Homo sapiens Complement component C8 beta chain (C8B)

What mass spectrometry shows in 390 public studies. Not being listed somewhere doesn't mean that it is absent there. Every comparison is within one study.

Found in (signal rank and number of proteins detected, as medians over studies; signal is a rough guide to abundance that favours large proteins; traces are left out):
  aortic valve	rank 150 of 3800 (1 study)
  intervertebral disc (Homo sapiens with Mycobacterium tuberculosis)	rank 120 of 1400 (1 study)
  exhaled breath condensate	rank 52 of 270 (1 study)
  surgical drain fluid	rank 130 of 1700 (1 study)
  mural thrombus	rank 140 of 1700 (1 study)
  intervertebral disc	rank 160 of 1400 (1 study)
  drain fluid	rank 160 of 1500 (1 study)
  exhaled breath condensate (Homo sapiens with Mycobacterium tuberculosis)	rank 68 of 240 (1 study)
  follicular fluid	rank 110 of 590 (2 studies, 77 to 140)
  meninges	rank 280 of 3100 (1 study)
  pleura	rank 380 of 5500 (1 study)
  arterial media	rank 140 of 670 (1 study)
  amniotic fluid	rank 240 of 1700 (2 studies, 220 to 250)
  synovial fluid	rank 100 of 310 (3 studies, 100 to 110)
  carotid atherosclerotic plaque	rank 330 of 3000 (2 studies, 160 to 490)
  kidney perfusate	rank 100 of 310 (1 study)
  blood serum	rank 110 of 320 (33 studies, middle half 91 to 130)
  dermal interstitial fluid	rank 130 of 480 (1 study)
  wound fluid	rank 170 of 750 (1 study)
  aqueous humor	rank 180 of 740 (6 studies, 58 to 310)
  blood plasma	rank 120 of 330 (71 studies, middle half 100 to 130)
  sonicate fluid	rank 300 of 1900 (2 studies, 130 to 470)
  blood plasma (Homo sapiens with Severe acute respiratory syndrome coronavirus 2)	rank 120 of 290 (1 study)
  cerebrospinal fluid	rank 190 of 740 (26 studies, middle half 160 to 250)
  carotid artery	rank 250 of 1200 (2 studies, 180 to 330)
  mitral valve	rank 330 of 1900 (2 studies, 140 to 520)
  infrarenal aorta	rank 390 of 2300 (1 study)
  articular cartilage	rank 510 of 3800 (2 studies, 270 to 750)
  vitreous humor	rank 200 of 600 (4 studies, 120 to 470)
  lymph node perfusate	rank 320 of 1500 (1 study)
  seroma fluid	rank 130 of 210 (1 study)
  liver metastasis	rank 780 of 7000 (1 study)
  femoral artery	rank 570 of 3600 (1 study)
  bile	rank 440 of 2000 (2 studies, 340 to 540)
  synovial membrane	rank 810 of 7000 (1 study)
  blood	rank 300 of 950 (3 studies, 120 to 1500)
  thoracic aorta	rank 810 of 6800 (1 study)
  glomerulus	rank 510 of 1900 (3 studies, 260 to 1300)
  metastatic pancreatic ductal adenocarcinoma tumor	rank 1000 of 7000 (1 study)
  glomeruli	rank 760 of 3800 (2 studies, 140 to 1400)
  gingival crevicular fluid (Homo sapiens with microbial community)	rank 620 of 2500 (1 study)
  trigeminal ganglion	rank 610 of 2300 (1 study)
  abdominal aorta	rank 320 of 600 (1 study)
  pancreatic tumor stroma	rank 590 of 1900 (1 study)
  bronchoalveolar lavage fluid	rank 600 of 1800 (5 studies, 280 to 640)
  head and neck squamous cell carcinoma tumor	rank 1400 of 9200 (1 study)
  ovary	rank 710 of 2300 (1 study)
  olfactory mucosa	rank 860 of 3300 (1 study)
  skull	rank 970 of 4200 (2 studies, 330 to 1600)
  uterine fluid	rank 740 of 2400 (1 study)
  left atrium	rank 1100 of 5300 (1 study)
  lung	rank 1200 of 5800 (5 studies, 580 to 1800)
  coronary artery	rank 460 of 880 (1 study)
  pancreatic tumor	rank 1200 of 5100 (4 studies, 810 to 1700)
  skull bone marrow	rank 1100 of 4300 (1 study)
  kidney tubulointerstitium	rank 1400 of 6800 (1 study)
  gingival crevicular fluid	rank 520 of 880 (1 study)
  thyroid	rank 790 of 1900 (1 study)
  bile duct	rank 1200 of 4600 (1 study)
  ocular surface	rank 730 of 1600 (1 study)
  ovarian carcinoma	rank 1200 of 4400 (1 study)
  right atrium	rank 1400 of 5200 (2 studies, 1100 to 1600)
  left atrial appendage	rank 900 of 2200 (1 study)
  urinary bladder	rank 1300 of 4600 (1 study)
  breast	rank 1000 of 2600 (5 studies, 350 to 1300)
  adrenal gland	rank 1600 of 6300 (3 studies, 1100 to 2300)
  heart	rank 1300 of 4300 (2 studies, 970 to 1700)
  nasal secretions	rank 790 of 1400 (1 study)
  urine	rank 1100 of 2500 (2 studies, 860 to 1300)
  tear fluid	rank 1200 of 3100 (4 studies, 870 to 1400)
  vertebra bone marrow	rank 1600 of 5400 (1 study)
  skin	rank 1300 of 3400 (9 studies, middle half 880 to 1600)
  kidney	rank 1400 of 3900 (5 studies, 450 to 2000)
  melanoma	rank 1800 of 6100 (2 studies, 1400 to 2200)
  visceral adipose tissue	rank 1100 of 2300 (3 studies, 950 to 1500)
  liver spheroids	rank 1800 of 5900 (1 study)
  lung tumor	rank 1800 of 5700 (4 studies, 1100 to 2100)
  muscle-tendon tissue	rank 1300 of 3000 (1 study)
  breast tumor	rank 1700 of 4800 (2 studies, 1100 to 2300)
  thrombus	rank 1000 of 1800 (2 studies, 720 to 1400)
  exocrine pancreas parenchyma	rank 2000 of 5900 (1 study)
  naive T cells	rank 1900 of 5400 (1 study)
  paraganglioma	rank 1500 of 3500 (1 study)
  decidua	rank 1100 of 1900 (1 study)
  pancreatic stroma	rank 1200 of 2000 (1 study)
  left ventricle myocardium	rank 1400 of 2700 (2 studies)
  pelvis	rank 2000 of 5400 (1 study)
  ovarian tumor	rank 2300 of 7300 (3 studies, 1300 to 2900)
  occipital artery	rank 1800 of 4200 (1 study)
  prostate	rank 1400 of 2500 (1 study)
  right ventricle myocardium	rank 1500 of 2600 (1 study)
  craniopharyngioma	rank 1700 of 3600 (1 study)
  right atrial appendage	rank 1900 of 3900 (1 study)
  left ventricle	rank 2100 of 5000 (5 studies, 1600 to 2200)
  heart left ventricle	rank 2500 of 6800 (2 studies, 2000 to 2900)
  fibroblastic foci	rank 1600 of 2700 (1 study)
  esophagus	rank 2500 of 5900 (2 studies, 2100 to 2800)
  kidney cortex	rank 2200 of 4600 (2 studies, 1900 to 2500)
  anus	rank 1600 of 2600 (1 study)
  hepatocytes	rank 2300 of 5100 (1 study)
  thyroid gland	rank 2200 of 4100 (2 studies, 2100 to 2200)
  liver	rank 2300 of 4800 (17 studies, middle half 1800 to 2900)
  pelvis bone marrow	rank 2500 of 5500 (1 study)
  subcutaneous adipose tissue	rank 2400 of 4800 (2 studies, 2300 to 2500)
  temporal artery	rank 2200 of 4200 (1 study)
  colon	rank 2300 of 4600 (4 studies, 500 to 2900)
  interventricular septum	rank 2600 of 5400 (1 study)
  primary hepatocytes	rank 2600 of 5400 (2 studies, 2100 to 3200)
  oral squamous cell carcinoma	rank 2400 of 4600 (1 study)
  colon mucosa	rank 2000 of 3300 (3 studies, 1800 to 2200)
  vertebra	rank 2700 of 5700 (1 study)
  myocardium	rank 1900 of 2800 (1 study)
  nasal mucosa	rank 2300 of 4000 (1 study)
  colon submucosa/wall	rank 2000 of 3000 (1 study)
  colorectal tumor	rank 2900 of 5100 (4 studies, 1800 to 3800)
  CD4+CCR6+ T cells	rank 3200 of 5000 (1 study)
  anterior lens capsule	rank 3400 of 5500 (1 study)
  kidney tubules	rank 3200 of 5000 (1 study)
  pancreatic neuroendocrine neoplasm	rank 4100 of 7000 (1 study)
  medulloblastoma	rank 4500 of 7700 (2 studies, 4200 to 4800)
  medulloblastoma tumor	rank 4900 of 8300 (1 study)

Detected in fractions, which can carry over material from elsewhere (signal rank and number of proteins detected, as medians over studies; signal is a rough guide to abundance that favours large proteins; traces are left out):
  blood serum, pH 11 aqueous phase fraction	rank 15 of 180 (1 study)
  blood serum, pH 11 detergent phase fraction	rank 16 of 160 (1 study)
  pericardial fluid, depleted of abundant proteins	rank 33 of 380 (1 study)
  blood plasma, depleted of abundant proteins (Homo sapiens with Salmonella enterica)	rank 47 of 350 (1 study)
  synovial fluid, depleted of abundant proteins	rank 50 of 350 (1 study)
  cerebrospinal fluid, extracellular vesicles	rank 97 of 1300 (1 study)
  blood plasma, bead-enriched proteins	rank 47 of 240 (1 study)
  blood plasma, depleted of abundant proteins	rank 74 of 540 (33 studies, middle half 61 to 90)
  blood serum, depleted of abundant proteins	rank 73 of 500 (14 studies, middle half 61 to 89)
  amniotic fluid, depleted of abundant proteins (Homo sapiens with Human cytomegalovirus)	rank 100 of 960 (1 study)
  cerebrospinal fluid, depleted of abundant proteins	rank 150 of 1400 (2 studies, 91 to 200)
  aorta, heparin cation exchange peak	rank 200 of 1900 (1 study)
  blood, depleted of abundant proteins	rank 130 of 710 (1 study)
  ascites, depleted of abundant proteins	rank 100 of 420 (1 study)
  leukocyte- and platelet-rich fibrin, culture medium	rank 160 of 900 (1 study)
  aortic valve, core matrisome extract	rank 160 of 740 (1 study)
  amniotic fluid, extracellular vesicles	rank 380 of 3400 (3 studies, 120 to 900)
  blood plasma, extracellular vesicles	rank 200 of 930 (7 studies, 140 to 440)
  ascites, extracellular vesicles	rank 260 of 1500 (1 study)
  cerebrospinal fluid, bead-enriched fraction	rank 220 of 880 (1 study)
  carotid atherosclerotic plaque, extracellular vesicles	rank 240 of 980 (2 studies, 160 to 320)
  aortic valve, extracellular vesicles	rank 260 of 900 (1 study)
  hemodialysis filter membrane eluate, eluate	rank 310 of 1000 (1 study)
  skin, amyloid fibril extract	rank 450 of 1900 (1 study)
  breast adipose tissue, extracellular vesicles	rank 500 of 2300 (1 study)
  aorta, whole extract	rank 510 of 2000 (1 study)
  platelets, secretome	rank 510 of 1900 (1 study)

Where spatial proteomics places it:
  cytosol (UniProt gives secreted and target cell membrane)	NCI-H2009 cells

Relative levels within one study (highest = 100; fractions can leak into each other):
  hepatocytes 100, Kupffer cells 25
  skull 100, pelvis 76, vertebra 48
  fractions of blood plasma: depleted of abundant proteins 100, whole 42, extracellular vesicles 33
  fractions of aorta: whole extract 100, anion exchange late peak 55, anion exchange early peak 36
  fractions of aorta: heparin cation exchange peak 100, whole extract 12, anion exchange late peak 5

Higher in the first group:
  subarachnoid hemorrhage vs control, in cerebrospinal fluid from human patients: 2.5x (n=4)
  normal human serum vs heat-inactivated human serum, in purified Chlamydia trachomatis L2 elementary bodies after incubation with human serum: quantified only in normal serum (n=3)
  neoplastic parenchyma vs histologically healthy acinar parenchyma, in microdissected parenchymal regions of pancreas from pancreatic ductal adenocarcinoma patients: 2.1x (n=9)
  dense deposit disease vs C3 glomerulonephritis, in laser-microdissected glomeruli from formalin-fixed kidney biopsies of people: 2.7x (n=12)
  de novo membranous nephropathy vs control, in laser-microdissected glomeruli from formalin-fixed kidney tissue of people: 7.2x (n=4)
  ATTR amyloidosis vs AL amyloidosis, in formalin-fixed paraffin-embedded endomyocardial biopsies from human heart: 2.1x (n=28)
  non-peripartum cardiomyopathy vs healthy donors, in left ventricular myocardium of adult women: 1.9x (n=4)
  squamous cell carcinoma vs basal cell carcinoma, in tumour interstitial fluid from human skin tumour biopsies: 1.5x (n=7)
  stage T1 grade 2-3 vs stage Ta grade 1 tumours, in urothelial bladder cancer tissue from patients: 17x (n=6)
  stage T2-T3 grade 3 vs stage Ta grade 1 tumours, in urothelial bladder cancer tissue from patients: 68x (n=6)
  CKD stage 5 vs healthy controls, in urine of adult people: 18x (n=6)
  recipients 4 weeks after transplantation vs donors before transplantation, in urine of people in living kidney transplantation: 5.3x (n=23)
  reconditioning with whole blood vs decellularized, in tissue-engineered human veins: 3.3x (n=15)
  proliferative diabetic retinopathy vs idiopathic epiretinal membrane, in vitreous humor of patients undergoing vitrectomy, depleted of abundant proteins: 2.5x (n=4)

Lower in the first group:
  adrenocortical tumour vs normal adrenal tissue, in adrenal gland tissue from children: 2.7x (n=32)
  triple-negative breast tumor vs matched adjacent non-tumor tissue, in surgically resected breast tissue from patients with triple-negative breast cancer: 2x (n=9)
  complicated lesion vs atheromatous plaque, in human carotid artery tissue: quantified only in Atheroma (n=5)
  pulmonary tuberculosis vs lung cancer, in urine of adult people: 2.3x (n=15)

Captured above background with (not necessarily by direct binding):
  streptolysin O pull-down vs GFP alone, undiluted plasma, in Strep-Tactin pull-downs from pooled human blood plasma: quantified only in SLO undiluted (n=3, technical repeats)
  streptolysin O pull-down vs GFP alone, plasma diluted to 50%, in Strep-Tactin pull-downs from pooled human blood plasma: quantified only in SLO 50% (n=3, technical repeats)
  nanoparticle set A enrichment vs no nanoparticles, in human cerebrospinal fluid peptides in the flow-through of mixed-mode anion exchange glycopeptide enrichment: 9.6x (n=2)

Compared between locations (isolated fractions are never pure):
  anion exchange early peak vs protein extract, in guanidine-HCl extracts of thoracic aortic aneurysm tissue from patients: 2.8x lower (n=3)
  anion exchange late peak vs protein extract, in guanidine-HCl extracts of thoracic aortic aneurysm tissue from patients: 2.5x lower (n=4)
  heparin cation exchange peak vs protein extract, in guanidine-HCl extracts of thoracic aortic aneurysm tissue from patients: 7x higher (n=4)
  EV-rich SEC fraction vs bulk protein SEC fraction, in Homo sapiens ascites: 3.4x lower (n=12)
  extracellular vesicles vs input CSF, in Homo sapiens cerebrospinal fluid: 4x higher (n=2, technical repeats)
  liver sinusoidal endothelial cells vs hepatocytes, in Homo sapiens: quantified only in Hepatocytes (n=3)
  stroma vs tumor epithelium, in Homo sapiens: 9.7x higher (n=15)
  red blood cells vs dermal interstitial fluid, in Homo sapiens: 540x lower (n=5)
  skull vs vertebra, in Homo sapiens: 2.1x higher (n=15)
  subacromial bursa vs supraspinatus tendon, in Homo sapiens: 2.5x lower (n=7)
  synovial fluid vs blood plasma, in Homo sapiens: 1.5x lower (n=9)